# allA, Ureidoglycolate lyase, Pseudomonas aeruginosa [Q02JZ7]

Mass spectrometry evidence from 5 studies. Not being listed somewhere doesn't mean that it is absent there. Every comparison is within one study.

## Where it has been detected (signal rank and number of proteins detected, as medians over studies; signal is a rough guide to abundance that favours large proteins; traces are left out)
- cultured cells: #2200 of 4000 (4 studies, 1500 to 2600)

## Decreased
- Pseudomonas aeruginosa UCBPP-PA14 cells in MOPS minimal medium; nutrient-replete growth vs 48 h nitrogen starvation: 2x (n=4)

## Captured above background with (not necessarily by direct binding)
- probe-labelled, biotin-enriched proteins from Pseudomonas aeruginosa PAO1 cells; heme probe IW02 vs DMSO: 6.3x (n=4)